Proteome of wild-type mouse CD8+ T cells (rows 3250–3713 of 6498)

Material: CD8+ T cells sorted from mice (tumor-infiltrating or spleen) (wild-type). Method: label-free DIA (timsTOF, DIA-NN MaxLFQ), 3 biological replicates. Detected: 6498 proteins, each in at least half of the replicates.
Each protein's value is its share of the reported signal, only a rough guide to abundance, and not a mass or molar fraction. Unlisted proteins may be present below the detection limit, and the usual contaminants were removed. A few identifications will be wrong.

| gene | protein name | share (ppm) |
| --- | --- | --- |
| Mrpl43 | Large ribosomal subunit protein mL43 | 41 |
| Cln6 | Ceroid-lipofuscinosis, neuronal 6 | 41 |
| Ap2s1 | AP-2 complex subunit sigma | 41 |
| Ppp1r21 | Protein phosphatase 1 regulatory subunit 21 | 41 |
| Stx4 | Syntaxin-4 | 41 |
| Mpp1 | 55 kDa erythrocyte membrane protein | 41 |
| Trappc1 | Trafficking protein particle complex subunit 1 | 41 |
| Msmo1 | Methylsterol monooxygenase 1 | 41 |
| Mrps23 | Small ribosomal subunit protein mS23 | 41 |
| Gle1 | mRNA export factor GLE1 | 41 |
| Polb | DNA polymerase beta | 41 |
| Kri1 | Protein KRI1 homolog | 41 |
| Mrpl18 | Large ribosomal subunit protein uL18m | 41 |
| Rpp40 | Ribonuclease P protein subunit p40 | 41 |
| Zmynd8 | Zinc finger, MYND-type containing 8 | 41 |
| Znf143 | Zinc finger protein 143 | 41 |
| Cep43 | Centrosomal protein 43 | 41 |
| Ddx11 | ATP-dependent DNA helicase DDX11 | 40 |
| Brd1 | Bromodomain-containing protein 1 | 40 |
| Vars2 | Valine--tRNA ligase, mitochondrial | 40 |
| Fry | Protein furry homolog | 40 |
| Gbf1 | Golgi-specific brefeldin A-resistance guanine nucleotide exchange factor 1 | 40 |
| Pik3r4 | Phosphoinositide 3-kinase regulatory subunit 4 | 40 |
| Brpf1 | Peregrin | 40 |
| Mrpl45 | Large ribosomal subunit protein mL45 | 40 |
| Mnat1 | CDK-activating kinase assembly factor MAT1 | 40 |
| Cd84 | SLAM family member 5 | 40 |
| Mrpl39 | Large ribosomal subunit protein mL39 | 40 |
| Sptlc2 | Serine palmitoyltransferase 2 | 40 |
| Ercc4 | DNA repair endonuclease XPF | 40 |
| Slc25a32 | Solute carrier family 25 member 32 | 40 |
| Tmem30a | Cell cycle control protein 50A | 40 |
| Poglut1 | Protein O-glucosyltransferase 1 | 40 |
| Clptm1 | Putative lipid scramblase CLPTM1 | 40 |
| Cdk19 | Cyclin-dependent kinase 19 | 40 |
| Ranbp10 | Ran-binding protein 10 | 40 |
| Phip | PH-interacting protein | 40 |
| Cdk2 | Cyclin-dependent kinase 2 | 40 |
| Golt1b | Vesicle transport protein GOT1B | 40 |
| Ofd1 | Centriole and centriolar satellite protein OFD1 | 40 |
| Pno1 | RNA-binding protein PNO1 | 40 |
| Slc7a6os | Probable RNA polymerase II nuclear localization protein SLC7A6OS | 40 |
| Guf1 | Translation factor Guf1, mitochondrial | 40 |
| Carmil2 | Capping protein, Arp2/3 and myosin-I linker protein 2 | 40 |
| Mtif2 | Translation initiation factor IF-2, mitochondrial | 40 |
| Ppic | Peptidyl-prolyl cis-trans isomerase C | 40 |
| Cdc23 | Cell division cycle protein 23 homolog | 40 |
| Tdrkh | Tudor and KH domain-containing protein | 40 |
| Osbpl9 | Oxysterol-binding protein-related protein 9 | 40 |
| Ints12 | Integrator complex subunit 12 | 40 |
| Arid5a | AT-rich interactive domain-containing protein 5A | 40 |
| Washc5 | WASH complex subunit 5 | 40 |
| Nsmce4a | Non-structural maintenance of chromosomes element 4 | 40 |
| Arrb1 | Beta-arrestin-1 | 40 |
| Zpr1 | Zinc finger protein ZPR1 | 40 |
| Dynlrb1 | Dynein light chain roadblock-type 1 | 40 |
| Ints5 | Integrator complex subunit 5 | 40 |
| Usp10 | Ubiquitin carboxyl-terminal hydrolase 10 | 40 |
| Iba57 | Iron-sulfur cluster assembly factor IBA57, mitochondrial | 40 |
| Mrpl15 | Large ribosomal subunit protein uL15m | 40 |
| Pold3 | DNA polymerase delta subunit 3 | 40 |
| Aarsd1 | Alanyl-tRNA editing protein Aarsd1 | 40 |
| Gtf3c4 | General transcription factor 3C polypeptide 4 | 39 |
| Tsr2 | Pre-rRNA-processing protein TSR2 homolog | 39 |
| Foxo3 | Forkhead box protein O3 | 39 |
| Rin3 | Ras and Rab interactor 3 | 39 |
| Gtf2h1 | General transcription factor IIH subunit 1 | 39 |
| Urb1 | Nucleolar pre-ribosomal-associated protein 1 | 39 |
| Nedd8 | Ubiquitin-like protein NEDD8 | 39 |
| Trim65 | E3 ubiquitin-protein ligase TRIM65 | 39 |
| Ndufb8 | NADH dehydrogenase [ubiquinone] 1 beta subcomplex subunit 8, mitochondrial | 39 |
| Ahdc1 | Transcription factor Gibbin | 39 |
| Mdc1 | Mediator of DNA damage checkpoint protein 1 | 39 |
| Jade2 | E3 ubiquitin-protein ligase Jade-2 | 39 |
| Eif2b3 | Translation initiation factor eIF2B subunit gamma | 39 |
| Otud4 | OTU domain-containing protein 4 | 39 |
| Paox | Peroxisomal N(1)-acetyl-spermine/spermidine oxidase | 39 |
| Numb | Protein numb homolog | 39 |
| Txlna | Alpha-taxilin | 39 |
| Thap12 | 52 kDa repressor of the inhibitor of the protein kinase | 39 |
| Trmt2a | tRNA (uracil-5-)-methyltransferase homolog A | 39 |
| Vps16 | Vacuolar protein sorting-associated protein 16 homolog | 39 |
| Phf8 | Histone lysine demethylase PHF8 | 39 |
| Tom1 | Target of Myb1 membrane trafficking protein | 39 |
| Saysd1 | SAYSvFN domain-containing protein 1 | 39 |
| Xrn1 | 5'-3' exoribonuclease 1 | 39 |
| Smim8 | Small integral membrane protein 8 | 39 |
| Pnlip | Pancreatic triacylglycerol lipase | 39 |
| Ybx3 | Y-box-binding protein 3 | 39 |
| Golga3 | Golgin subfamily A member 3 | 39 |
| Ndc1 | Nucleoporin NDC1 | 39 |
| Cluh | Clustered mitochondria protein homolog | 39 |
| Mrpl24 | Large ribosomal subunit protein uL24m | 39 |
| Hscb | Iron-sulfur cluster co-chaperone protein HscB | 39 |
| Tasor | Protein TASOR | 39 |
| Skic3 | Superkiller complex protein 3 | 39 |
| Riox1 | Ribosomal oxygenase 1 | 39 |
| Abcd1 | ATP-binding cassette sub-family D member 1 | 39 |
| Grap | GRB2-related adapter protein | 39 |
| Rfc1 | Replication factor C subunit 1 | 39 |
| Rab3gap2 | Rab3 GTPase-activating protein non-catalytic subunit | 39 |
| Cytip | Cytohesin-interacting protein | 39 |
| Setd7 | Histone-lysine N-methyltransferase SETD7 | 39 |
| Slk | STE20-like serine/threonine-protein kinase | 39 |
| Mettl1 | tRNA (guanine-N(7)-)-methyltransferase | 39 |
| Fam114a2 | Protein FAM114A2 | 39 |
| Mrps7 | Small ribosomal subunit protein uS7m | 39 |
| Flad1 | FAD synthase | 39 |
| Papss1 | Bifunctional 3'-phosphoadenosine 5'-phosphosulfate synthase 1 | 39 |
| Terf2 | Telomeric repeat-binding factor 2 | 39 |
| Sec63 | Translocation protein SEC63 homolog | 39 |
| Eif4e2 | Eukaryotic translation initiation factor 4E type 2 | 39 |
| Rad9a | Cell cycle checkpoint control protein RAD9A | 39 |
| Man2b1 | Lysosomal alpha-mannosidase | 39 |
| Ldlrap1 | Low density lipoprotein receptor adapter protein 1 | 39 |
| Gpalpp1 | GPALPP motifs-containing protein 1 | 38 |
| Tubgcp4 | Gamma-tubulin complex component 4 | 38 |
| Mpi | Mannose-6-phosphate isomerase | 38 |
| Mettl16 | RNA N(6)-adenosine-methyltransferase METTL16 | 38 |
| Ccny | Cyclin-Y | 38 |
| Mgst3 | Glutathione S-transferase 3, mitochondrial | 38 |
| Ptcd2 | Pentatricopeptide repeat-containing protein 2, mitochondrial | 38 |
| Sdad1 | Protein SDA1 homolog | 38 |
| Kti12 | Protein KTI12 homolog | 38 |
| Rbm4 | RNA-binding protein 4 | 38 |
| Rrp36 | Ribosomal RNA processing protein 36 homolog | 38 |
| Urb2 | URB2 ribosome biogenesis 2 homolog (S. cerevisiae) | 38 |
| Camp | Cathelicidin antimicrobial peptide | 38 |
| Smc5 | Structural maintenance of chromosomes protein 5 | 38 |
| Emc4 | ER membrane protein complex subunit 4 | 38 |
| Crtc2 | CREB-regulated transcription coactivator 2 | 38 |
| Ccnt1 | Cyclin-T1 | 38 |
| Ccdc86 | Coiled-coil domain-containing protein 86 | 38 |
| Mrps35 | Small ribosomal subunit protein mS35 | 38 |
| Tbk1 | Serine/threonine-protein kinase TBK1 | 38 |
| Slc28a2 | Sodium/nucleoside cotransporter 2 | 38 |
| Heatr3 | HEAT repeat-containing protein 3 | 38 |
| Brcc3 | Lys-63-specific deubiquitinase BRCC36 | 38 |
| Ppip5k2 | Inositol hexakisphosphate and diphosphoinositol-pentakisphosphate kinase 2 | 38 |
| Bcl9l | B-cell CLL/lymphoma 9-like protein | 38 |
| Nsmce1 | Non-structural maintenance of chromosomes element 1 homolog | 38 |
| Pptc7 | Protein phosphatase PTC7 homolog | 38 |
| Coq5 | 2-methoxy-6-polyprenyl-1,4-benzoquinol methylase, mitochondrial | 38 |
| Taco1 | Translational activator of cytochrome c oxidase 1 | 38 |
| Htatip2 | Protein HTATIP2 | 38 |
| Opa3 | Optic atrophy 3 protein homolog | 38 |
| Slc25a22/Slc25a18 | Mitochondrial glutamate carrier 1 | 38 |
| Tada3 | Transcriptional adapter 3 | 38 |
| Itpr1 | Inositol 1,4,5-trisphosphate-gated calcium channel ITPR1 | 38 |
| Macrod1 | ADP-ribose glycohydrolase MACROD1 | 38 |
| Snip1 | Smad nuclear-interacting protein 1 | 38 |
| Mia3 | Transport and Golgi organization protein 1 homolog | 38 |
| Pank2 | Pantothenate kinase 2, mitochondrial | 38 |
| Bmp2k | BMP-2-inducible protein kinase | 38 |
| Tmem87a | Transmembrane protein 87A | 38 |
| Ccdc51 | Mitochondrial potassium channel | 38 |
| Uhrf2 | E3 ubiquitin-protein ligase UHRF2 | 38 |
| Rel | Proto-oncogene c-Rel | 38 |
| Lig1 | DNA ligase 1 | 38 |
| Prdm2 | PR domain zinc finger protein 2 | 37 |
| Tjap1 | Tight junction-associated protein 1 | 37 |
| Ltn1 | E3 ubiquitin-protein ligase listerin | 37 |
| Noc3l | Nucleolar complex protein 3 homolog | 37 |
| Rrm1 | Ribonucleoside-diphosphate reductase large subunit | 37 |
| Lamtor2 | Ragulator complex protein LAMTOR2 | 37 |
| Birc2 | Baculoviral IAP repeat-containing protein 2 | 37 |
| Nek9 | Serine/threonine-protein kinase Nek9 | 37 |
| Lman1 | Protein ERGIC-53 | 37 |
| Serpinb1a | Leukocyte elastase inhibitor A | 37 |
| Creg1 | Protein CREG1 | 37 |
| Ttc27 | Tetratricopeptide repeat protein 27 | 37 |
| Q8R3C1 | Uncharacterized protein C2orf42 homolog | 37 |
| Gtf3c2 | General transcription factor 3C polypeptide 2 | 37 |
| Mbip | MAP3K12-binding inhibitory protein 1 | 37 |
| Tbc1d22a | TBC1 domain family member 22A | 37 |
| Dgkz | Diacylglycerol kinase zeta | 37 |
| Xpo4 | Exportin-4 | 37 |
| Kin | DNA/RNA-binding protein KIN17 | 37 |
| Fsaf1 | 40S small subunit processome assembly factor 1 | 37 |
| Ap5m1 | AP-5 complex subunit mu-1 | 37 |
| Rnf2 | E3 ubiquitin-protein ligase RING2 | 37 |
| Wdr11 | WD repeat-containing protein 11 | 37 |
| Syf2 | Pre-mRNA-splicing factor SYF2 | 37 |
| Plekho2 | Pleckstrin homology domain-containing family O member 2 | 37 |
| Taf9b | Transcription initiation factor TFIID subunit 9B | 37 |
| Arhgef7 | Rho guanine nucleotide exchange factor 7 | 37 |
| Alg2 | Alpha-1,3/1,6-mannosyltransferase ALG2 | 37 |
| Trappc4 | Trafficking protein particle complex subunit 4 | 37 |
| Yipf3 | Protein YIPF3 | 37 |
| Smc6 | Structural maintenance of chromosomes protein 6 | 37 |
| Gfer | FAD-linked sulfhydryl oxidase ALR | 37 |
| Plekha1 | Pleckstrin homology domain-containing family A member 1 | 37 |
| Abt1 | Activator of basal transcription 1 | 37 |
| Polr3f | DNA-directed RNA polymerase III subunit RPC6 | 37 |
| Tsc1 | Hamartin | 37 |
| Usp48 | Ubiquitin carboxyl-terminal hydrolase 48 | 37 |
| Suz12 | Polycomb protein Suz12 | 37 |
| Ubap2 | Ubiquitin-associated protein 2 | 37 |
| Ighg2b | Immunoglobulin heavy constant gamma 2B | 37 |
| Slfn8 | Schlafen family member 8 | 37 |
| Eif2d | Eukaryotic translation initiation factor 2D | 37 |
| Ccdc134 | Coiled-coil domain-containing protein 134 | 37 |
| Mmab | Corrinoid adenosyltransferase MMAB | 37 |
| Gopc | Golgi-associated PDZ and coiled-coil motif-containing protein | 37 |
| Ppm1f | Protein phosphatase 1F | 37 |
| Ing3 | Inhibitor of growth protein 3 | 37 |
| Cd1d1 | Antigen-presenting glycoprotein CD1d1 | 37 |
| Clcc1 | Chloride channel CLIC-like protein 1 | 37 |
| Lnpk | Endoplasmic reticulum junction formation protein lunapark | 37 |
| Suv39h1 | Histone-lysine N-methyltransferase SUV39H1 | 37 |
| Prrc2b | Protein PRRC2B | 36 |
| Tbpl1 | TATA box-binding protein-like 1 | 36 |
| Fyttd1 | UAP56-interacting factor | 36 |
| Ufc1 | Ubiquitin-fold modifier-conjugating enzyme 1 | 36 |
| Fam98c | Family with sequence similarity 98, member C | 36 |
| Mrps11 | Small ribosomal subunit protein uS11m | 36 |
| Nelfe | Negative elongation factor E | 36 |
| Zfp384 | Zinc finger protein 384 | 36 |
| Ppp3cc | Serine/threonine-protein phosphatase 2B catalytic subunit gamma isoform | 36 |
| Prmt6 | Protein arginine N-methyltransferase 6 | 36 |
| Ino80c | INO80 complex subunit C | 36 |
| Anapc1 | Anaphase-promoting complex subunit 1 | 36 |
| Mrpl1 | Large ribosomal subunit protein uL1m | 36 |
| Hlcs | Biotin--protein ligase | 36 |
| Cars1 | Cysteine--tRNA ligase, cytoplasmic | 36 |
| Usp19 | Ubiquitin carboxyl-terminal hydrolase 19 | 36 |
| Cnot10 | CCR4-NOT transcription complex subunit 10 | 36 |
| Dhrs7 | Dehydrogenase/reductase SDR family member 7 | 36 |
| Wiz | Protein Wiz | 36 |
| Ctcf | Transcriptional repressor CTCF | 36 |
| Nemp1 | Nuclear envelope integral membrane protein 1 | 36 |
| Znf740 | Zinc finger protein 740 | 36 |
| Trex1 | Three-prime repair exonuclease 1 | 36 |
| Rad17 | Cell cycle checkpoint protein RAD17 | 36 |
| Dthd1 | Death domain containing 1 | 36 |
| Brat1 | Integrator complex assembly factor BRAT1 | 36 |
| Tsen34 | tRNA-splicing endonuclease subunit Sen34 | 36 |
| Cyb5r1 | NADH-cytochrome b5 reductase 1 | 36 |
| Zgpat | Zinc finger CCCH-type with G patch domain-containing protein | 36 |
| Ganc | Neutral alpha-glucosidase C | 36 |
| Mef2d | Myocyte-specific enhancer factor 2D | 36 |
| Srfbp1 | Serum response factor-binding protein 1 | 36 |
| Cep97 | Centrosomal protein of 97 kDa | 36 |
| Ecd | Protein ecdysoneless homolog | 36 |
| Sigmar1 | Sigma non-opioid intracellular receptor 1 | 36 |
| Angel2 | Protein angel homolog 2 | 36 |
| Vmp1 | Vacuole membrane protein 1 | 36 |
| Csnk1g3 | Casein kinase I isoform gamma-3 | 36 |
| Champ1 | Chromosome alignment-maintaining phosphoprotein 1 | 36 |
| Ncoa3 | Nuclear receptor coactivator 3 | 36 |
| Brap | BRCA1-associated protein | 36 |
| Zhx1 | Zinc fingers and homeoboxes protein 1 | 36 |
| Ltf | Lactotransferrin | 36 |
| Itch | E3 ubiquitin-protein ligase Itchy | 36 |
| Trappc2 | Trafficking protein particle complex subunit 2 | 36 |
| Pofut1 | GDP-fucose protein O-fucosyltransferase 1 | 36 |
| Tada1 | Transcriptional adapter 1 | 36 |
| Retreg3 | Reticulophagy regulator 3 | 36 |
| Kifc1 | Kinesin-like protein KIFC1 | 36 |
| Gnl3l | Guanine nucleotide-binding protein-like 3-like protein | 36 |
| Zc3h3 | Zinc finger CCCH domain-containing protein 3 | 36 |
| Mrpl2 | Large ribosomal subunit protein uL2m | 36 |
| Arl6ip1 | ADP-ribosylation factor-like protein 6-interacting protein 1 | 36 |
| Il2rg | Cytokine receptor common subunit gamma | 36 |
| Eri1 | 3'-5' exoribonuclease 1 | 35 |
| Arhgap26 | Rho GTPase-activating protein 26 | 35 |
| Ifrd2 | Interferon-related developmental regulator 2 | 35 |
| Fbxw11 | F-box/WD repeat-containing protein 11 | 35 |
| Rps6ka4 | Ribosomal protein S6 kinase alpha-4 | 35 |
| Dhx30 | ATP-dependent RNA helicase DHX30 | 35 |
| Ankhd1 | Ankyrin repeat and KH domain containing 1 | 35 |
| Zmynd11 | Zinc finger MYND domain-containing protein 11 | 35 |
| Hgsnat | Heparan-alpha-glucosaminide N-acetyltransferase | 35 |
| Slc30a7 | Zinc transporter 7 | 35 |
| Brd8 | Bromodomain-containing protein 8 | 35 |
| Vipas39 | Spermatogenesis-defective protein 39 homolog | 35 |
| Abraxas1 | BRCA1-A complex subunit Abraxas 1 | 35 |
| Mrpl4 | Large ribosomal subunit protein uL4m | 35 |
| Ddx41 | Probable ATP-dependent RNA helicase DDX41 | 35 |
| Washc4 | WASH complex subunit 4 | 35 |
| Sqor | Sulfide:quinone oxidoreductase, mitochondrial | 35 |
| Vps33b | Vacuolar protein sorting-associated protein 33B | 35 |
| Pcbd2 | Pterin-4-alpha-carbinolamine dehydratase 2 | 35 |
| Shc1 | SHC-transforming protein 1 | 35 |
| Hint2 | Adenosine 5'-monophosphoramidase HINT2 | 35 |
| Rapgef2 | Rap guanine nucleotide exchange factor 2 | 35 |
| Nsa2 | Ribosome biogenesis protein NSA2 homolog | 35 |
| Parp14 | Protein mono-ADP-ribosyltransferase PARP14 | 35 |
| Ercc6 | DNA excision repair protein ERCC-6 | 35 |
| H6pd | GDH/6PGL endoplasmic bifunctional protein | 35 |
| Gfm2 | Ribosome-releasing factor 2, mitochondrial | 35 |
| Commd1 | COMM domain-containing protein 1 | 35 |
| Q8K039 | Uncharacterized protein KIAA1143 homolog | 35 |
| Lmf2 | Lipase maturation factor 2 | 35 |
| Golga5 | Golgin subfamily A member 5 | 35 |
| Gripap1 | GRIP1-associated protein 1 | 35 |
| H2-T23 | H-2 class I histocompatibility antigen, D-37 alpha chain | 35 |
| Acot8 | Acyl-coenzyme A thioesterase 8 | 35 |
| Dck | Deoxycytidine kinase | 35 |
| Wdr20 | WD repeat-containing protein 20 | 35 |
| Ints10 | Integrator complex subunit 10 | 35 |
| Arl6ip4 | ADP-ribosylation factor-like protein 6-interacting protein 4 | 35 |
| Pex14 | Peroxisomal membrane protein PEX14 | 35 |
| Fv4 | Retrovirus-related Env polyprotein from Fv-4 locus | 35 |
| Scrn2 | Secernin-2 | 35 |
| Eif2ak2 | Interferon-induced, double-stranded RNA-activated protein kinase | 35 |
| Phf23 | PHD finger protein 23 | 35 |
| Kif13b | Kinesin family member 13B | 35 |
| Tbce | Tubulin-specific chaperone E | 35 |
| Ltv1 | Protein LTV1 homolog | 35 |
| Pola2 | DNA polymerase alpha subunit B | 35 |
| Pop4 | Ribonuclease P protein subunit p29 | 35 |
| Sntb1 | Beta-1-syntrophin | 35 |
| Rnaseh2c | Ribonuclease H2 subunit C | 35 |
| Rere | Arginine-glutamic acid dipeptide repeats protein | 35 |
| Actr5 | Actin-related protein 5 | 35 |
| Vps35l | VPS35 endosomal protein-sorting factor-like | 35 |
| Telo2 | Telomere length regulation protein TEL2 homolog | 34 |
| Edem3 | ER degradation-enhancing alpha-mannosidase-like protein 3 | 34 |
| Inpp5k | Inositol polyphosphate 5-phosphatase K | 34 |
| Ppfia1 | Ppfia1 protein | 34 |
| Xpot | Exportin-T | 34 |
| Arl2 | ADP-ribosylation factor-like protein 2 | 34 |
| Cfl2 | Cofilin-2 | 34 |
| Xdh | Xanthine dehydrogenase/oxidase | 34 |
| Fam76b | Protein FAM76B | 34 |
| Ptges2 | Prostaglandin E synthase 2 | 34 |
| Ogg1 | N-glycosylase/DNA lyase | 34 |
| Sirt2 | NAD-dependent protein deacetylase sirtuin-2 | 34 |
| Apaf1 | Apoptotic protease-activating factor 1 | 34 |
| Cdc16 | Cell division cycle protein 16 homolog | 34 |
| Zc3h7a | Zinc finger CCCH type containing 7 A | 34 |
| Virma | Protein virilizer homolog | 34 |
| Ttf1 | Transcription termination factor 1 | 34 |
| Carnmt1 | Carnosine N-methyltransferase | 34 |
| Uros | Uroporphyrinogen-III synthase | 34 |
| Kat6a | Histone acetyltransferase KAT6A | 34 |
| Q80X32 | UPF0461 protein C5orf24 homolog | 34 |
| Vrk2 | Serine/threonine-protein kinase VRK2 | 34 |
| Mak16 | Protein MAK16 homolog | 34 |
| Wdr26 | WD repeat-containing protein 26 | 34 |
| Hspa4l | Heat shock 70 kDa protein 4L | 34 |
| Prxl2a | Peroxiredoxin-like 2A | 34 |
| Chchd2 | Coiled-coil-helix-coiled-coil-helix domain-containing protein 2 | 34 |
| Ipo13 | Importin-13 | 34 |
| Atp2b1 | Plasma membrane calcium-transporting ATPase 1 | 34 |
| Dhx37 | DEAH (Asp-Glu-Ala-His) box polypeptide 37 | 34 |
| Ndufa5 | NADH dehydrogenase [ubiquinone] 1 alpha subcomplex subunit 5 | 34 |
| Tbc1d10b | TBC1 domain family member 10B | 34 |
| Pex11b | Peroxisomal membrane protein 11B | 34 |
| Selenos | Selenoprotein S | 34 |
| Helb | DNA helicase B | 34 |
| Ubp1 | Upstream-binding protein 1 | 34 |
| Nt5e | 5'-nucleotidase | 34 |
| Mtmr1 | Phosphatidylinositol-3-phosphate phosphatase MTMR1 | 34 |
| Dvl2 | Segment polarity protein dishevelled homolog DVL-2 | 34 |
| Icam2 | Intercellular adhesion molecule 2 | 34 |
| Gpaa1 | GPI-anchor transamidase component GPAA1 | 34 |
| Mrpl51 | Large ribosomal subunit protein mL51 | 34 |
| Mrpl16 | Large ribosomal subunit protein uL16m | 34 |
| Vps50 | Syndetin | 34 |
| Leng1 | Leukocyte receptor cluster member 1 homolog | 34 |
| Ncoa1 | Nuclear receptor coactivator 1 | 34 |
| Cdk17 | Cyclin-dependent kinase 17 | 34 |
| Tapt1 | Transmembrane anterior posterior transformation protein 1 | 34 |
| Slc2a1 | Solute carrier family 2, facilitated glucose transporter member 1 | 34 |
| Ube2g1 | Ubiquitin-conjugating enzyme E2 G1 | 34 |
| Eif4enif1 | Eukaryotic translation initiation factor 4E transporter | 34 |
| Trim24 | Transcription intermediary factor 1-alpha | 34 |
| Dlgap4 | Disks large-associated protein 4 | 33 |
| Znf346 | Zinc finger protein 346 | 33 |
| Mrps15 | Small ribosomal subunit protein uS15m | 33 |
| Stat2 | Signal transducer and activator of transcription 2 | 33 |
| Cables2 | CDK5 and ABL1 enzyme substrate 2 | 33 |
| Glyctk | Glycerate kinase | 33 |
| Mapk9 | Mitogen-activated protein kinase 9 | 33 |
| Slu7 | Pre-mRNA-splicing factor SLU7 | 33 |
| Abtb3 | Ankyrin repeat- and BTB/POZ domain-containing protein 3 | 33 |
| Arrdc1 | Arrestin domain-containing protein 1 | 33 |
| Ube4a | Ubiquitin conjugation factor E4 A | 33 |
| Trim25 | E3 ubiquitin/ISG15 ligase TRIM25 | 33 |
| Card19 | Caspase recruitment domain-containing protein 19 | 33 |
| Dhx29 | ATP-dependent RNA helicase DHX29 | 33 |
| Lyrm4 | LYR motif-containing protein 4 | 33 |
| Bbx | HMG box transcription factor BBX | 33 |
| Eri3 | ERI1 exoribonuclease 3 | 33 |
| Q80WR5 | UPF0688 protein C1orf174 homolog | 33 |
| Zyg11b | Protein zyg-11 homolog B | 33 |
| Irag2 | Inositol 1,4,5-triphosphate receptor associated 2 | 33 |
| Rdh11 | Retinol dehydrogenase 11 | 33 |
| Unc119b | Protein unc-119 homolog B | 33 |
| Oas1a | 2'-5'-oligoadenylate synthase 1A | 33 |
| Polr1e | DNA-directed RNA polymerase I subunit RPA49 | 33 |
| Ttc1 | Tetratricopeptide repeat protein 1 | 33 |
| L3mbtl3 | Lethal(3)malignant brain tumor-like protein 3 | 33 |
| Sephs2 | Selenide, water dikinase 2 | 33 |
| Cnnm3 | Metal transporter CNNM3 | 33 |
| Rars2 | Probable arginine--tRNA ligase, mitochondrial | 33 |
| Bcl2l11 | Bcl-2-like protein 11 | 33 |
| Ppm1m | Protein phosphatase 1M | 33 |
| Bach2 | Transcription regulator protein BACH2 | 33 |
| Cdyl | Chromodomain Y-like protein | 33 |
| N4bp2 | NEDD4-binding protein 2-like 2 | 33 |
| Znf800 | Zinc finger protein 800 | 33 |
| Tmem214 | Transmembrane protein 214 | 33 |
| Prex1 | Phosphatidylinositol 3,4,5-trisphosphate-dependent Rac exchanger 1 protein | 33 |
| Lemd3 | Inner nuclear membrane protein Man1 | 33 |
| Arl8b | ADP-ribosylation factor-like protein 8B | 33 |
| Stambpl1 | AMSH-like protease | 33 |
| Fech | Ferrochelatase, mitochondrial | 33 |
| Pars2 | Probable proline--tRNA ligase, mitochondrial | 33 |
| Tax1bp1 | Tax1-binding protein 1 homolog | 33 |
| Tssc4 | U5 small nuclear ribonucleoprotein TSSC4 | 33 |
| Mrps30 | Large ribosomal subunit protein mL65 | 33 |
| Vps11 | Vacuolar protein sorting-associated protein 11 homolog | 33 |
| Saal1 | Protein SAAL1 | 33 |
| Abitram | Protein Abitram | 33 |
| Tnpo2 | Transportin-2 | 33 |
| Tox | Thymocyte selection-associated high mobility group box protein TOX | 33 |
| Mrps31 | Small ribosomal subunit protein mS31 | 33 |
| Tm9sf4 | Transmembrane 9 superfamily member 4 | 33 |
| Ccz1 | Vacuolar fusion protein CCZ1 homolog | 33 |
| Nmt2 | Glycylpeptide N-tetradecanoyltransferase 2 | 33 |
| Mrpl48 | Large ribosomal subunit protein mL48 | 33 |
| Abcf3 | ATP-binding cassette sub-family F member 3 | 33 |
| Mki67 | Proliferation marker protein Ki-67 | 32 |
| Commd2 | COMM domain-containing protein 2 | 32 |
| Otud6b | Deubiquitinase OTUD6B | 32 |
| Rab37 | Ras-related protein Rab-37 | 32 |
| Arpp19 | cAMP-regulated phosphoprotein 19 | 32 |
| Zhx2 | Zinc fingers and homeoboxes protein 2 | 32 |
| Vamp7 | Vesicle-associated membrane protein 7 | 32 |
| Ino80b | INO80 complex subunit B | 32 |
| Surf2 | Surfeit locus protein 2 | 32 |
| Cdkal1 | Threonylcarbamoyladenosine tRNA methylthiotransferase | 32 |
| Gramd1a | Protein Aster-A | 32 |
| Hsf1 | Heat shock factor protein 1 | 32 |
| Hmbs | Porphobilinogen deaminase | 32 |
| Limd1 | LIM domain-containing protein 1 | 32 |
| Abi3 | ABI gene family member 3 | 32 |
| Kansl1 | KAT8 regulatory NSL complex subunit 1 | 32 |
| Adcy7 | Adenylate cyclase type 7 | 32 |
| Mphosph6 | M-phase phosphoprotein 6 | 32 |
| Retreg2 | Reticulophagy regulator 2 | 32 |
| Zbtb7a | Zinc finger and BTB domain-containing protein 7A | 32 |
| Pcf11 | Pre-mRNA cleavage complex 2 protein Pcf11 | 32 |
| Lfng | Beta-1,3-N-acetylglucosaminyltransferase lunatic fringe | 32 |
| Alg3 | Dol-P-Man:Man(5)GlcNAc(2)-PP-Dol alpha-1,3-mannosyltransferase | 32 |
| Tmem120a | Transmembrane protein 120A | 32 |
| Nob1 | RNA-binding protein NOB1 | 32 |
| Ggps1 | Geranylgeranyl pyrophosphate synthase | 32 |
| Rabl6 | Rab-like protein 6 | 32 |
| Sf3b5 | Splicing factor 3B subunit 5 | 32 |
| Ap3m1 | AP-3 complex subunit mu-1 | 32 |
| Sgta | Small glutamine-rich tetratricopeptide repeat-containing protein alpha | 32 |
| Zc3h13 | Zinc finger CCCH domain-containing protein 13 | 32 |
| Erf | ETS domain-containing transcription factor ERF | 32 |
| Trappc11 | Trafficking protein particle complex subunit 11 | 32 |
| Sgf29 | SAGA-associated factor 29 | 32 |
| Edc3 | Enhancer of mRNA-decapping protein 3 | 32 |
| Bckdha | 2-oxoisovalerate dehydrogenase subunit alpha, mitochondrial | 32 |
| Ubr1 | E3 ubiquitin-protein ligase UBR1 | 32 |
| Bcl7c | B-cell CLL/lymphoma 7 protein family member C | 32 |
| Ralgapa2 | Ral GTPase-activating protein subunit alpha-2 | 32 |